Dhcr7 – 7-dehydrocholesterol reductase, Mus musculus

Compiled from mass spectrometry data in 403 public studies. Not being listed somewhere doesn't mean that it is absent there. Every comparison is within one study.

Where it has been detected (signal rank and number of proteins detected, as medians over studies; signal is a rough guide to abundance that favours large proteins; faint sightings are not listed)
* J774A.1 cells: no. 430 of 5900 (1 study)
* primary neurons: no. 640 of 9200 (1 study)
* BMA3.1A7 cells: no. 700 of 5500 (1 study)
* intestinal epithelial cells: no. 880 of 7300 (1 study)
* paw skin: no. 940 of 6900 (2 studies, 770 to 1100)
* hippocampal neurons: no. 1000 of 7300 (2 studies, 920 to 1100)
* dorsal root ganglion: no. 1000 of 7900 (3 studies, 980 to 1100)
* cancer-associated fibroblasts: no. 870 of 5500 (1 study)
* Hepa 1-6 cells: no. 940 of 6100 (2 studies, 780 to 1100)
* MEF cells: no. 970 of 5100 (1 study)
* cultured hippocampal neurons: no. 920 of 4400 (1 study)
* small intestine epithelium: no. 960 of 4200 (2 studies, 670 to 1200)
* forebrain excitatory neurons: no. 1000 of 4700 (1 study)
* splenic red pulp macrophages: no. 1200 of 6400 (1 study)
* hepatocytes: no. 1200 of 6600 (3 studies, 840 to 1700)
* liver-recruited macrophages: no. 1100 of 4600 (1 study)
* cultured microglia: no. 1500 of 7000 (1 study)
* Neuro-2a cells: no. 1300 of 5200 (4 studies, 950 to 2400)
* colon epithelial cells: no. 1400 of 5800 (4 studies, 860 to 3700)
* liver: no. 1400 of 5100 (75 studies, middle half 1000 to 1900)
* visceral adipose tissue: no. 1800 of 8700 (1 study)
* intestinal organoids: no. 1300 of 4600 (3 studies, 670 to 1500)
* T-cell blasts: no. 1300 of 4100 (1 study)
* spinal cord: no. 1500 of 5300 (2 studies, 920 to 2000)
* Paneth cells (Mus musculus with Salmonella enterica): no. 1400 of 4600 (1 study)
* pancreatic cancer organoids: no. 1500 of 5100 (1 study)
* distal colon: no. 1600 of 6000 (1 study)
* IMG microglial cells: no. 1900 of 7700 (2 studies, 1800 to 1900)
* gonadal white adipocytes: no. 1900 of 7600 (1 study)
* subcutaneous adipose tissue: no. 2000 of 8700 (1 study)
* Paneth cells: no. 1500 of 4600 (1 study)
* pancreatic islets: no. 1900 of 7200 (4 studies, 1800 to 3200)
* cortical neurons: no. 1600 of 5500 (7 studies, 570 to 4900)
* bone marrow-derived dendritic cells (Mus musculus with Murine coronavirus): no. 1100 of 2600 (1 study)
* spinal cord macrophages: no. 2100 of 8400 (1 study)
* pancreas: no. 1900 of 7000 (3 studies, 1800 to 2300)
* proximal colon: no. 1800 of 5900 (1 study)
* cortical GFP-negative cells: no. 1600 of 4700 (1 study)
* lung tumor: no. 1700 of 5500 (1 study)
* granulosa cells: no. 1300 of 3200 (1 study)
* KP-1 cells: no. 1400 of 3600 (1 study)
* γδT17 cells: no. 1900 of 6100 (1 study)
* peritoneal mast cells: no. 1600 of 4700 (1 study)
* Y1 cells: no. 1400 of 3400 (1 study)
* kidney glomerulus: no. 2300 of 8800 (1 study)
* sperm: no. 1200 of 2700 (1 study)
* 3T3-L1 adipocytes: no. 1100 of 2200 (1 study)
* jejunum: no. 1800 of 5400 (3 studies, 1300 to 2800)
* N9 microglia: no. 2000 of 6300 (1 study)
* RAW264.7 cells: no. 1900 of 5300 (3 studies, 1000 to 2100)
* mixed forebrain culture: no. 1500 of 3300 (1 study)
* NSC-34 cells: no. 2000 of 6300 (1 study)
* gastric epithelial cells: no. 1700 of 4400 (1 study)
* primary hepatocytes: no. 1800 of 4900 (2 studies, 1100 to 2500)
* lymph node fibroblastic reticular cells: no. 1400 of 2800 (1 study)
* leukemia stem cells: no. 2100 of 6100 (2 studies, 1300 to 2900)
* ileum: no. 2100 of 6100 (1 study)
* macrophages: no. 2000 of 5500 (2 studies, 1700 to 2300)
* cardiomyocytes: no. 2000 of 5500 (1 study)
* brain endothelial cells: no. 2000 of 4900 (4 studies, 1200 to 2700)
* colon: no. 1800 of 3900 (9 studies, middle half 1400 to 2100)
* gastruloids: no. 2000 of 5000 (1 study)
* hematopoietic progenitor cells: no. 2300 of 6600 (1 study)
* embryonic cerebral cortex: no. 2200 of 6200 (2 studies, 2100 to 2400)
* naive CD4+ T cells: no. 2000 of 4500 (1 study)
* nucleus pulposus: no. 1900 of 4300 (1 study)
* kidney tubules: no. 2300 of 6100 (2 studies, 1800 to 2800)
* cortico-hippocampal neurons: no. 1800 of 3800 (1 study)
* alveolar macrophages: no. 1900 of 4000 (1 study)
* neural stem cells: no. 1900 of 4000 (3 studies, 1600 to 2000)
* marginal zone B cells: no. 2100 of 4900 (1 study)
* splenic marginal zone B cells: no. 2100 of 4900 (1 study)
* bone marrow-derived dendritic cells: no. 1600 of 2900 (2 studies, 1100 to 2200)
* T cells: no. 2500 of 6800 (2 studies, 1800 to 3200)
* pancreatic cancer cells: no. 2600 of 7100 (1 study)
* BV-2 cells: no. 2400 of 6200 (3 studies, 1500 to 2700)
* astrocytes: no. 2500 of 6800 (2 studies, 2100 to 3000)
* B16 cells: no. 2300 of 5600 (1 study)
* retina: no. 2400 of 5900 (6 studies, 1900 to 4300)
* peritoneal macrophages: no. 2500 of 6800 (1 study)
* Hoxb8 progenitor cells: no. 2100 of 4800 (1 study)
* B cells: no. 2400 of 6000 (1 study)
* naive CD8+ T cells: no. 2100 of 4700 (2 studies, 1900 to 2300)
* microglia: no. 2500 of 6500 (6 studies, 720 to 5400)
* bone marrow-derived macrophages: no. 2500 of 6200 (8 studies, middle half 1800 to 3300)
* KPK cells: no. 1900 of 3700 (1 study)
* ovary: no. 2600 of 6900 (2 studies, 1300 to 4000)
* brainstem: no. 2300 of 5000 (2 studies, 1100 to 3400)
* small intestine: no. 2500 of 6000 (2 studies, 2200 to 2800)
* cecum: no. 2100 of 4200 (1 study)
* cerebellum: no. 2600 of 6500 (4 studies, 1200 to 4500)
* spermatogonia: no. 2800 of 7300 (1 study)
* head: no. 2500 of 5800 (1 study)
* sciatic nerve: no. 2700 of 6400 (5 studies, 900 to 3000)
* reprogrammed hepatocytes: no. 2100 of 3800 (1 study)
* tenocytes: no. 2600 of 6200 (1 study)
* cytotoxic T cells: no. 2700 of 6600 (5 studies, 2100 to 4100)
* intestine: no. 2900 of 7600 (3 studies, 1600 to 5300)
* colon epithelium (Mus musculus with Citrobacter rodentium): no. 2700 of 6300 (1 study)
* testis: no. 2700 of 6600 (6 studies, 1400 to 5300)
* calvarial osteoblasts: no. 2400 of 4800 (1 study)
* Th17 cells: no. 1900 of 3100 (1 study)
* podocytes: no. 2500 of 5500 (2 studies, 1800 to 3300)
* cortical astrocytes: no. 2800 of 6500 (1 study)
* CD8+ T cells: no. 2900 of 6800 (9 studies, middle half 1900 to 4000)
* CD4+ T cells: no. 2900 of 7100 (7 studies, 1600 to 4100)
* spleen B cells: no. 2700 of 5900 (2 studies, 2500 to 2900)
* midbrain: no. 2500 of 5100 (1 study)
* thymus: no. 3100 of 7800 (3 studies, 1600 to 3200)
* cerebral cortex: no. 2900 of 6600 (7 studies, 1500 to 5400)
* embryonic fibroblasts: no. 2900 of 6400 (15 studies, middle half 2500 to 4300)
* Hoxb8-derived neutrophils: no. 2200 of 3900 (1 study)
* corpus callosum: no. 2600 of 5100 (2 studies, 1300 to 3800)
* activated B cells: no. 3200 of 7800 (2 studies, 3100 to 3200)
* saliva: no. 1900 of 2700 (1 study)
* embryonic stem cells: no. 2700 of 5700 (15 studies, middle half 2100 to 3500)
* stomach: no. 3200 of 7700 (3 studies, 2600 to 4000)
* spinal cord neural stem cells: no. 2700 of 5400 (1 study)
* immortalized macrophages: no. 2600 of 4900 (1 study)
* C2C12 myotubes: no. 2300 of 3800 (3 studies, 1700 to 2400)
* cardiac outflow tract: no. 2900 of 6200 (1 study)
* submandibular gland: no. 2300 of 3900 (1 study)
* retinal progenitor cells: no. 2600 of 4700 (1 study)
* MIN6 cells: no. 3400 of 8300 (1 study)
* lymph node T cells: no. 3200 of 7000 (1 study)
* hippocampal CA pyramidal cell layer: no. 2300 of 3800 (1 study)
* spermatocytes: no. 3200 of 7000 (1 study)
* spinal cord stem cell cultures: no. 2700 of 4900 (1 study)
* glomeruli: no. 3800 of 9700 (1 study)
* CGR8 cells: no. 3000 of 6000 (1 study)
* skin fibroblasts: no. 2800 of 5400 (1 study)
* brain: no. 3100 of 6300 (20 studies, middle half 2200 to 3800)
* primary myoblasts: no. 2500 of 4100 (1 study)
* pluripotent stem cells: no. 3300 of 7000 (1 study)
* MutuDC cells: no. 3200 of 6400 (1 study)
* bone marrow: no. 3500 of 7600 (2 studies, 3400 to 3500)
* pancreatic epithelial cells: no. 2900 of 5400 (1 study)
* preosteoclasts: no. 3000 of 5600 (1 study)
* muscle: no. 2400 of 3500 (1 study)
* muscle stem cells: no. 3100 of 5900 (2 studies, 1900 to 4300)
* GT1-7 cells: no. 2500 of 3700 (1 study)
* B16-F10 cells: no. 3500 of 7400 (1 study)
* hippocampus: no. 3300 of 6300 (14 studies, middle half 2600 to 3600)
* lung: no. 3300 of 6600 (9 studies, middle half 2200 to 3800)
* C2C12 cells: no. 3500 of 7200 (1 study)
* glomerulus: no. 2700 of 4200 (1 study)
* brown adipose tissue: no. 3200 of 6100 (3 studies, 2200 to 4200)
* Th2 cells: no. 3500 of 7200 (2 studies, 3400 to 3700)
* epididymal white adipose tissue: no. 3400 of 6700 (2 studies, 2700 to 4200)
* LM3 cells: no. 3200 of 5800 (1 study)
* fibroblasts: no. 3400 of 6400 (2 studies, 3200 to 3700)
* somites: no. 3800 of 7500 (1 study)
* kidney: no. 3500 of 6200 (10 studies, middle half 3200 to 4100)
* hypothalamus: no. 3500 of 6300 (3 studies, 2800 to 4000)
* late 1-cell embryo: no. 3200 of 5200 (2 studies, 2800 to 3700)
* anterior presomitic mesoderm: no. 3900 of 7500 (1 study)
* activated CD4+ T cells: no. 3100 of 4600 (2 studies, 2900 to 3200)
* Ba/F3 cells: no. 3400 of 5700 (1 study)
* posterior presomitic mesoderm: no. 4000 of 7400 (1 study)
* NIH-3T3 cells: no. 3300 of 4900 (3 studies, 2900 to 3300)
* embryo: no. 3400 of 5400 (2 studies, 3400 to 3500)
* neocortex: no. 3400 of 5100 (1 study)
* thalamus: no. 4500 of 8800 (1 study)
* subcutaneous white adipose tissue: no. 3900 of 6900 (2 studies, 3400 to 4500)
* striatum: no. 3900 of 6700 (4 studies, 3500 to 4400)
* spleen: no. 4200 of 7500 (7 studies, 2000 to 5200)
* thoracic aorta: no. 4300 of 7900 (1 study)
* MH22a cells: no. 3900 of 6300 (1 study)
* mini-oocytes: no. 3800 of 6000 (1 study)
* large intestine: no. 4300 of 7300 (1 study)
* prefrontal cortex: no. 4000 of 6300 (2 studies, 3700 to 4200)
* cortex: no. 4200 of 6700 (1 study)
* gonadal adipose tissue: no. 4200 of 6400 (1 study)
* forebrain: no. 4600 of 7600 (1 study)
* adipose tissue: no. 4500 of 6500 (1 study)
* lung fibroblasts: no. 4800 of 7100 (1 study)
* embryo head: no. 4900 of 7400 (1 study)
* ML-1 cells: no. 5000 of 7100 (1 study)
* blood progenitor cells: no. 5700 of 8300 (1 study)

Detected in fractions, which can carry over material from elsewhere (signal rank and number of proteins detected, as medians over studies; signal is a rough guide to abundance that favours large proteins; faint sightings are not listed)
* B16-F10 cells, protein aggregates: no. 140 of 1400 (1 study)
* testis, extracellular vesicles: no. 93 of 500 (1 study)
* cortical neurons, membranes: no. 350 of 2100 (1 study)
* T-cell blasts, T-cell immunological synaptosomes: no. 560 of 3300 (1 study)
* cortical neuron soma, soma: no. 790 of 5800 (1 study)
* neocortex, polysomes: no. 510 of 2000 (1 study)
* brown adipocytes, mitochondria: no. 740 of 3200 (1 study)
* mesothelial cells, membranes: no. 1000 of 6000 (1 study)
* pluripotent stem cells, chromatin: no. 1100 of 5600 (1 study)
* T-cell blasts, exosomes: no. 850 of 3100 (1 study)
* cortical neuron neurites, neurites: no. 1100 of 4500 (1 study)
* liver, cytoplasm: no. 1400 of 6600 (1 study)
* bone marrow, membranes: no. 1700 of 8500 (1 study)
* retina, membranes: no. 1200 of 4200 (1 study)

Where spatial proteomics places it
* endoplasmic reticulum: cortical neurons, kidney, liver
* endoplasmic reticulum and golgi apparatus: E14TG2a cells

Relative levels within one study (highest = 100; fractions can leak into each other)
* podocytes 100, glomerular endothelial cells 47
* liver 100, kidney 23, brain 17
* thymus 100, lung 65, spleen 56, kidney 41
* morula 100, 4-cell embryo 91, late 2-cell embryo 85, 8-cell embryo 73, down to blastocyst 39
* cultured microglia 100, BV-2 cells 87, microglia 42
* liver 100, brain 20, kidney 16
* liver 100, small intestine 82, bone marrow 62, stomach 52, down to lung 34
* paw skin 100, dorsal root ganglion 70, dorsal spinal cord 29, sciatic nerve 18
* fractions of neural stem cells: whole 100, nucleus 66, cytosol 19
* fractions of 4T1 cells: 2800 g pellet 100, blebbisomes 86, motile vesicles 65, large extracellular vesicles 36, down to small extracellular vesicles 3

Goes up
* rapamycin vs no rapamycin, both with anti-IgM + anti-CD40 + IL-4 [primary B cells from mouse lymph nodes, activated in culture]: 1.9-fold (n=3)
* TLR9 ligand added vs none, in wild-type B cells stimulated with anti-IgM and anti-CD40 [splenic CD23+ B cells from mice, purified and stimulated in vitro]: 1.3-fold (n=4)
* methyl beta-cyclodextrin (24 h) vs vehicle [membrane fraction of bone marrow cells from INR leukemic mice cultured ex vivo]: 1.6-fold (n=3)
* 24 h starvation vs untreated [cultured Kras-driven mouse cancer cells (PMXS vector control line)]: 1.4-fold (n=3)
* Ant2 knockout vs wild type [CD8 T cells from spleen of mice]: quantified only in Ant2 knockout (n=5)
* 120 h vs 0 h [mouse embryonic stem cell-derived gastruloids]: 1.5-fold (n=3)
* DEN-induced tumor vs saline-treated liver [mitochondria isolated from liver of adult C3H/HeJ mice]: 2.4-fold (n=8)
* DEN-induced tumor vs nontumor tissue of DEN-treated mice [mitochondria isolated from liver of adult C3H/HeJ mice]: 3.9-fold (n=9)
* Apc/Smad4 intestinal cancer cachexia vs wild-type littermates, females [liver of C57BL/6N-background mice]: 1.7-fold (n=2)
* Apc/Smad4 intestinal cancer cachexia vs wild-type littermates, males [liver of C57BL/6N-background mice]: 2.3-fold (n=2)
* SEKI melanoma xenograft cachexia vs tumour-free controls, females [liver of BALB/c nude mice]: 1.7-fold (n=2)
* SEKI melanoma xenograft cachexia vs tumour-free controls, males [liver of BALB/c nude mice]: 1.6-fold (n=2)
* Coasy ASO vs control ASO, both on CDAHFD [liver of mice]: 1.6-fold (n=6)
* IMT vs vehicle, both on a high-fat diet [ultrapure mitochondria isolated from liver of adult male C57BL/6N mice on a high-fat diet]: 2-fold (n=3)
* lanifibranor (30 mg/kg, 21 days) vs vehicle [liver of female Lal-/- (lysosomal acid lipase-deficient) mice]: 3-fold (n=4)
* polypharmacy vs untreated control [liver of aged male C57BL/6J mice]: 3.2-fold (n=8)
* hepatocyte-specific Atg7 knockout vs control [cytoplasmic fraction of livers from 3-month-old C57BL/6 mice]: 2.1-fold
* IL-4 and IL-33 vs untreated [cultured primary mouse mast cells]: 1.5-fold (n=4)
* IgE, IL-4 and IL-33 vs untreated [cultured primary mouse mast cells]: 2.5-fold (n=4)
* Ndufs4 knockout vs non-targeting control [allograft tumors of mouse melanoma cells grown in C57BL/6 mice]: 1.4-fold (n=4)
* APP NL-G-F knock-in vs wild type, 6 months old [CD11b-positive microglia isolated from cerebrum of mice]: 1.7-fold (n=3)
* APP NL-G-F knock-in vs wild type, 12 months old [CD11b-positive microglia isolated from cerebrum of mice]: 2.2-fold (n=3)
* 4F mini-oocytes (day 21) vs in vivo fully grown oocytes [oocyte-like cells (mini-oocytes) induced in culture from mouse embryonic stem cells vs fully grown oocytes collected from ovaries of mice]: 4.3-fold (n=3)
* 8F mini-oocytes (day 21) vs in vivo fully grown oocytes [oocyte-like cells (mini-oocytes) induced in culture from mouse embryonic stem cells vs fully grown oocytes collected from ovaries of mice]: 4.3-fold (n=3)
* valinomycin vs vehicle [mouse NIH-3T3 fibroblasts]: quantified only in Valinomycin (n=3)
* cerulein-induced acute pancreatitis vs sham [pancreas of mice]: 1.6-fold (n=6)
* 24 h 2D culture of primary hepatocytes vs whole liver [primary hepatocytes isolated from liver of adult male C57BL/6NTac mice and 2D-cultured vs liver of adult male C57BL/6NTac mice]: 4.2-fold (n=8)
* ERK inhibitor (24 h) vs DMSO [primary myoblasts isolated from mouse gastrocnemius muscle and expanded in culture]: 2.4-fold (n=3)
* round spermatids vs late diplotene spermatocytes [sorted male germ cells from mouse testis]: 1.7-fold (n=3)
* 4 weeks vs 1 week of age [spleen of C57BL/6J mice]: 1.8-fold (n=10)
* fluvastatin pre-treatment vs none, both LPS + IL-4 in normal medium [splenic B cells from adult C57BL/6J mice]: 1.7-fold (n=4)
* fluvastatin pre-treatment vs none, both LPS + IL-4 in cholesterol-free medium [splenic B cells from adult C57BL/6J mice]: 1.6-fold (n=4)
* NHWD870 (4 mg/kg, 3 weeks) vs untreated [testis of six-week-old male C57 mice]: 1.5-fold (n=3)

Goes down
* Lactobacillus reuteri lysate vs untreated, day 8 of differentiation [3T3-L1 adipocytes differentiated in culture]: 2.5-fold (n=4)
* 4 weeks vs 1 week of age [brain of C57BL/6J mice]: 1.9-fold (n=9)
* Emc3 knockout vs floxed control [brown adipose tissue of mice]: 1.7-fold (n=3)
* CD3/CD28 stimulation for 48 h vs not stimulated, Foxk1 knockout [CD8+ T cells from wild-type mice]: 1.7-fold (n=4)
* wild-type C. rodentium-attached cells (6 dpi) vs uninfected [EpCAM+ colonic epithelial cells sorted from distal colon of C57BL/6 mice]: 1.3-fold (n=3)
* Beng50 vs untreated, wild-type cells [cultured mouse cells with wild-type ZNG1]: 1.7-fold (n=4)
* Usp30 knockout vs wild type, IL-2 maintained [in vitro activated cytotoxic T lymphocytes from mouse, maintained in IL-2]: 1.5-fold (n=4)
* Usp30 knockout vs wild type, both restimulated with anti-CD3 for 4.5 h plus cycloheximide [in vitro activated cytotoxic T lymphocytes from mouse, maintained in IL-2]: 1.5-fold (n=4)
* serum/LIF steady state vs 2iL ground state [mouse E14Tg2a embryonic stem cells]: 3-fold (n=3)
* 2iL to serum/LIF for 1 day vs 2iL [mouse E14Tg2a embryonic stem cells]: 2.4-fold (n=3)
* 2iL to serum/LIF for 3 days vs 2iL [mouse E14Tg2a embryonic stem cells]: 1.8-fold (n=3)
* medium from Atg7 knockout adipocytes vs medium from wild type adipocytes, both on high-fat diet [medium conditioned for 24 h by gonadal white adipose tissue adipocytes from high-fat-diet-fed mice]: 1.8-fold (n=4)
* LPS (24 h) vs untreated, in MARCKS knockout cells [immortalized mouse macrophages with CRISPR MARCKS knockout]: 2-fold (n=3)
* CDAHFD vs regular chow [liver of mice]: 1.8-fold (n=6)
* 2% cholesterol vs none, both Coasy ASO on CDAHFD [liver of mice]: 2.9-fold (n=6)
* advanced NASH (fibrotic) vs normal [liver of mice]: 2.3-fold (n=8)
* deprescribed polypharmacy vs continued polypharmacy [liver of aged male C57BL/6J mice]: 3.3-fold (n=8)
* long-acting glucagon analogue vs vehicle, chow diet [liver of mice]: 1.6-fold (n=4)
* ACE2 knockout vs wild type [liver of adult mice]: 1.3-fold (n=4)
* high-fat diet vs normal chow diet [liver of mice]: 1.9-fold (n=8)
* tirapazamine-resistant subline (kept in 5 µM tirapazamine) vs parental line [mouse MH22a hepatoma cells]: 1.8-fold (n=3)
* 24 h activation with anti-CD3/CD28 vs resting, young mice [naive CD4+ T cells purified from spleens of mice]: 2-fold (n=3)
* 14-week-old vs 4-week-old females [sciatic nerve of C57BL/6J mice]: 3-fold (n=3)
* spared nerve injury vs sham surgery, 14 days after [sciatic nerve of 4-week-old male mice]: 1.8-fold (n=6)

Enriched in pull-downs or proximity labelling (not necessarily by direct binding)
* microcystin-LR beads vs empty beads, double knockout cells [microcystin-LR bead pull-downs from mouse embryonic fibroblasts]: 2.1-fold (n=3)

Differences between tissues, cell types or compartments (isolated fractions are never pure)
* MoVes vs small EVs [extracellular vesicles from mouse 4T1 breast cancer cells]: 25-fold higher (n=3)
* MoVes vs large EVs [extracellular vesicles from mouse 4T1 breast cancer cells]: 1.6-fold higher (n=3)
* dorsal spinal cord vs dorsal root ganglia [Mus musculus]: 2.3-fold lower (n=6)
* BFP-positive vs reporter-negative cells [FACS-sorted cells from mouse embryonic stem cell-derived gastruloids]: 1.7-fold lower (n=3)
* kidney vs brain [Mus musculus]: 1.3-fold higher (n=2)
* kidney vs liver, ZT4 [Mus musculus nuclear extract]: 21-fold lower (n=3)
* kidney vs liver, ZT7 [Mus musculus nuclear extract]: 23-fold lower (n=3)
* lobule layer 8 vs lobule layer 1 [hepatocytes sorted by CD73 and E-cadherin from mouse liver]: 2.5-fold higher (n=5)
* liver vs brain [Mus musculus]: 5.8-fold higher (n=2)
* liver vs brain [Mus musculus]: 5-fold higher (n=2)
* lung vs liver [Mus musculus membranes]: 5.4-fold lower (n=3)
* lung vs liver, ZT7 [Mus musculus nuclear extract]: 7.5-fold lower (n=3)
* nucleus vs cytosol [mouse neural stem cells]: 2.8-fold higher (n=4)
* sorted mast cells vs total peritoneal exudate cells [Mus musculus]: 8.1-fold higher (n=6)
* pDC vs cDC1 [Mus musculus]: 3.6-fold higher (n=4)
* pDC vs cDC2 [Mus musculus]: 3.2-fold higher (n=4)
* podocytes vs endothelial cells [Mus musculus]: 2.1-fold higher (n=5)
* epithelial cell-enriched fraction vs whole jejunum tissue [Mus musculus]: 1.6-fold higher (n=9)
* TIS vs parental cell lysate [Mus musculus T-cell blasts]: 5.2-fold higher (n=3)
* exosomes vs parental cell lysate [Mus musculus T-cell blasts]: 3.5-fold higher (n=3)
* TIS vs parental cell lysate [Mus musculus T-cell blasts]: 9-fold higher (n=3)

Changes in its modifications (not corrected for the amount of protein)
* S377 phosphorylation (O88455): human ULK1 re-expression vs vector control, both starved in HBSS [ULK1/ULK2 double knockout mouse embryonic fibroblasts]: 5.3-fold higher (n=5)